# MG 21:0

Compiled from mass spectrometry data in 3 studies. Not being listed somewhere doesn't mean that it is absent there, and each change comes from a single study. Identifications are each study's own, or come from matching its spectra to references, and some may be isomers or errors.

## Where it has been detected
• sciatic nerve (Mus musculus) | 1 study
• epididymal adipose tissue (Mus musculus) | 1 study
• feces (Mus musculus) | 1 study